Title: Prostaglandin G/H synthase 2 (Ptgs2) in Mus musculus

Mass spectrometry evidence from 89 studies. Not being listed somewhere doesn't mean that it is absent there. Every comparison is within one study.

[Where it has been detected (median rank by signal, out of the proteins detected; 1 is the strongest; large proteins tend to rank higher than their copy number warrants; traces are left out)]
- sperm: no. 270 of 4200 (3 studies, 230 to 1100)
- KPK cells: no. 280 of 3700 (1 study)
- RAW264.7 cells (Mus musculus with Streptococcus suis): no. 330 of 2800 (1 study)
- tenocytes: no. 530 of 6200 (1 study)
- LLC cells: no. 580 of 5500 (1 study)
- pulmonary artery smooth muscle cells: no. 480 of 2200 (1 study)
- lung fibroblasts: no. 870 of 7100 (1 study)
- small cell lung cancer cells: no. 800 of 5700 (1 study)
- MPC3 cells: no. 540 of 2500 (1 study)
- KP-1 cells: no. 660 of 3600 (1 study)
- cultured hippocampal neurons: no. 770 of 4400 (1 study)
- N9 microglia: no. 1400 of 6300 (1 study)
- pericytes: no. 1300 of 5000 (1 study)
- embryonic fibroblasts: no. 1500 of 6500 (16 studies, middle half 1200 to 1700)
- CLU177 cells: no. 1200 of 4100 (1 study)
- RAW264.7 cells: no. 1000 of 2800 (3 studies, 450 to 3000)
- lung adenocarcinoma cells: no. 2000 of 5500 (1 study)
- prostate: no. 1500 of 3100 (2 studies, 870 to 2200)
- lung tumor-derived cells: no. 1200 of 1800 (1 study)
- cultured microglia: no. 2600 of 7000 (1 study)
- MH22a cells: no. 2500 of 6300 (1 study)
- NIH-3T3 cells: no. 2300 of 4900 (7 studies, 720 to 3000)
- fibroblasts: no. 3100 of 7900 (1 study)
- granulosa cells: no. 2000 of 3200 (1 study)
- muscle stem cells: no. 3500 of 6900 (1 study)
- lung neutrophils: no. 2800 of 4200 (1 study)
- pancreatic cancer cells: no. 3700 of 7100 (1 study)
- C2C12 cells: no. 4000 of 7200 (1 study)
- cortical astrocytes: no. 4000 of 6500 (1 study)
- CD8+ T cells: no. 4500 of 7700 (1 study)
- spinal cord macrophages: no. 4800 of 8400 (1 study)
- primary myoblasts: no. 4100 of 6000 (1 study)
- colon: no. 5300 of 8200 (2 studies, 4700 to 5900)

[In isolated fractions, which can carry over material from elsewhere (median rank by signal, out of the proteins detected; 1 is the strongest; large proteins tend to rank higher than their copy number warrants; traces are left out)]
- hepatic stellate cells, membranes: no. 530 of 3900 (1 study)
- embryonic fibroblasts, membranes: no. 680 of 3700 (1 study)
- mesothelial cells, membranes: no. 910 of 6000 (1 study)
- bone marrow, membranes: no. 1300 of 8900 (1 study)
- small intestinal epithelial cells, membranes: no. 1500 of 6400 (1 study)

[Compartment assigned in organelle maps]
- nucleus: RAW264.7 cells

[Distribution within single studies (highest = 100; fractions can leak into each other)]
- cultured microglia 100, microglia 2, BV-2 cells 2
- fractions of 4T1 cells: motile vesicles 100, blebbisomes 45, 2800 g pellet 24, large extracellular vesicles 12, down to small extracellular vesicles 8

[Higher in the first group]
- mouse aortic endothelial cells (MAECs) cultured in wells; immobilized lactadherin (1 h) vs control: 4.8x (n=3)
- mouse aortic endothelial cells (MAECs) cultured in wells; soluble VEGF (1 h) vs control: 7.7x (n=3)
- mouse brain endothelial bEnd.3 cells; 5 uM corticosterone (24 h) vs medium control: 3.7x (n=5)
- membrane fraction of bone marrow cells from INR leukemic mice cultured ex vivo; methyl beta-cyclodextrin (24 h) vs vehicle: 4.1x (n=3)
- cytoplasmic fraction of bone marrow cells from INR leukemic mice co-cultured with bone marrow endothelial cells; Compound 27 Elovl1 inhibitor (5 days) vs vehicle: 2.9x (n=3)
- membrane fraction of bone marrow cells from INR leukemic mice co-cultured with bone marrow endothelial cells; Compound 27 Elovl1 inhibitor (7 days) vs vehicle: 1.9x (n=3)
- bone marrow-derived macrophages of C57BL/6 mice differentiated in culture with CSF1; LPS vs untreated: quantified only in LPS (n=3)
- bone marrow-derived macrophages differentiated in vitro with M-CSF from C57BL/6J mice; LPS (10 ng/ml, 24 h) vs untreated: 5.6x (n=4)
- bone marrow-derived macrophages from C57BL/6 mice differentiated in culture with M-CSF; PGN4.9 nanoadjuvant vs no nanoadjuvant, in IL-4-polarised macrophages: 64x (n=3)
- 20,000×g organelle pellet of bone marrow-derived macrophages from mice; Spg11 knockout vs wild type, both after LPS priming and intracellular LPS: 1.7x (n=4)
- mouse embryonic fibroblasts and early iPSC colonies during reprogramming with Yamanaka factors; CYLD-deficient vs wild-type, day 3 of reprogramming: 1.8x (n=3)
- mouse EPP2 pancreatic cancer cells with doxycycline-induced Cas9; 50 nM rapamycin (40 h) vs DMSO in control cells: 1.7x (n=5)
- hippocampus of adult male C57BL/6N mice; pilocarpine-induced status epilepticus vs mock treatment, both 24 h after, diazepam given to both: 2.1x (n=4)
- mouse HL-1 cardiomyocyte cells; hypoxia (10% O2) 24 h vs normoxia: 10x (n=3)
- mouse HL-1 cardiomyocyte cells; hypoxia (10% O2) 48 h vs normoxia: 23x (n=3)
- organic phase (non-RNA-bound) protein fraction (OOPS) of mouse iKras pancreatic ductal adenocarcinoma cells; Kras G12D induction (doxycycline 24 h) vs uninduced: 2x (n=8)
- immortalized adult-derived mouse microglial (IMG) cells; LPS (24 h) vs untreated, in wild type cells: 19x (n=3)
- immortalized adult-derived mouse microglial (IMG) cells; LPS (24 h) vs untreated, in Kdm5b knockout cells: 30x (n=3)
- immortalised bone marrow-derived macrophages (iBMDM) from mice, control sgRNA; LPS (6 h) vs untreated: 30x (n=4)
- immortalised bone marrow-derived macrophages (iBMDM) from mice, control sgRNA; LPS (12 h) vs untreated: 26x (n=4)
- immortalized mouse macrophages (wild type); LPS (6 h) vs untreated: 220x (n=3)
- immortalized mouse macrophages (wild type); LPS (24 h) vs untreated: 170x (n=3)
- immortalized mouse macrophages with CRISPR MARCKS knockout; LPS (6 h) vs untreated, in MARCKS knockout cells: 460x (n=3)
- immortalized mouse macrophages with CRISPR MARCKS knockout; LPS (24 h) vs untreated, in MARCKS knockout cells: 370x (n=3)
- Slc33a1 knockout KPK mouse lung cancer cells; Slc33a1 knockout with empty vector vs Slc33a1 cDNA add-back: 1.8x (n=3)
- quiescent primary lung fibroblasts from mice, grown to confluence in culture; 450 mOsm/l medium vs 350 mOsm/l control, both at 37 °C: 2.6x (n=2)
- mouse macrophages in culture; Neisseria OMVs (50 µg/mL, 24 h) vs PBS: 24x (n=3)
- macrophages differentiated in culture from mouse Hoxb8 progenitors with M-CSF; LPS (100 ng/ml, 24 h) vs untrained: quantified only in LPS (n=4)
- macrophages differentiated in culture from mouse Hoxb8 progenitors with M-CSF; poly(I:C) (10 µg/ml, 24 h) vs untrained: quantified only in poly(I:C) (n=4)
- mouse MBEC4 brain microvascular endothelial cells; low arginine vs normal arginine medium, both with DMSO: 1.8x (n=3)
- mouse MBEC4 brain microvascular endothelial cells; low arginine vs normal arginine medium, both with GCN2iB: 2.4x (n=3)
- mouse MBEC4 brain microvascular endothelial cells; GCN2iB vs DMSO, in low arginine medium: 1.6x (n=3)
- mouse embryonic fibroblast (MEF) cells; osmotic stress (sucrose 450 mosm/L, 24 h) vs control medium, both mock transfected: 40x (n=5)
- mouse embryonic fibroblast (MEF) cells; osmotic stress (sucrose 450 mosm/L, 24 h) vs control medium, both Bpgm knockdown: 26x (n=5)
- mouse NIH-3T3 fibroblasts; valinomycin vs vehicle: 1.6x (n=3)
- mouse NIH/3T3 fibroblasts; cycloheximide vs control: 2.1x (n=4)
- NIH 3T3 mouse fibroblasts embedded in 3D collagen type I matrices; anoxia vs normoxia, both in stiff collagen matrix: 1.7x (n=3)
- cultured NG2-positive pericytes from mouse skin; siRNA knockdown vs negative control siRNA: 2.1x (n=3)
- mouse RAW264.7 macrophage cell line; IFN-γ and LPS (24 h) vs untreated: 150x (n=3, technical repeats)
- RAW264.7-Dox-Cas9 mouse macrophage cells with Cas9 induced by doxycycline; LPS vs untreated, in ROSA control knockout cells: 6x (n=3)
- mouse RAW 264.7 macrophage cells; LPS (24 h) vs untreated: 5.1x (n=3)
- back skin of adult mice; imiquimod with vehicle gel vs vehicle gel only: quantified only in IMQ + vehicle (n=6)
- subcutaneous white adipose tissue of male C57BL/6J mice; cold (5 °C) vs thermoneutral (30 °C), 3 weeks: quantified only in sWAT cold (n=5)

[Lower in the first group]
- bone marrow-derived macrophages differentiated in vitro with M-CSF from C57BL/6J mice; LPS plus dexamethasone vs LPS alone (24 h): 6.4x (n=4)
- cultured mouse cells with mutant ZNG1 vs cultured mouse cells with wild-type ZNG1; ZNG1 mutant vs wild type, both with Beng50: 2.3x (n=4)
- cultured dorsal root ganglion explants of adult wild-type mice; oxaliplatin (50 uM, 48 h) vs vehicle: quantified only in Vehicle (n=4)
- mouse embryonic fibroblasts and early iPSC colonies during reprogramming with Yamanaka factors; day 3 vs day 0 of reprogramming, wild-type: 7.2x (n=3)
- mouse embryonic fibroblasts and early iPSC colonies during reprogramming with Yamanaka factors; day 3 vs day 0 of reprogramming, CYLD-deficient: 5.8x (n=3)
- immortalized bone-marrow-derived macrophages from mice; extracellular lipid IVa vs extracellular Kdo2-lipid A (1 ng/mL, 24 h): 12x (n=3)
- cultured mouse keratinocytes co-cultured with dermal fibroblasts; Foxn1 overexpression vs GFP control, both in normoxia: 2.3x
- cultured mouse keratinocytes co-cultured with dermal fibroblasts; Foxn1 overexpression vs GFP control, both in hypoxia: 1.9x
- mouse MH22a hepatoma cells; tirapazamine-resistant subline (kept in 5 µM tirapazamine) vs parental line: 4.3x (n=3)
- RAW264.7-Dox-Cas9 mouse macrophage cells with Cas9 induced by doxycycline; Psmb7 knockout vs ROSA control knockout, both stimulated with LPS: 2x (n=3)

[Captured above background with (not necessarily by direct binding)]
- TurboID streptavidin pull-downs from mouse embryonic fibroblast cells; TurboID pull-down vs general negative control: 5.9x (n=5)

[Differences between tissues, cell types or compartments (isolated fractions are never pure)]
- extracellular vesicles from mouse 4T1 breast cancer cells; MoVes vs small EVs: 14x higher (n=3)
- extracellular vesicles from mouse 4T1 breast cancer cells; MoVes vs large EVs: 7.4x higher (n=3)
- Salmonella-infected cecal mucosa of adult C57BL/6 mice, laser-capture microdissected, day 3 after infection; FnBPA5-positive vs FnBPA5-negative regions: 27x higher (n=4)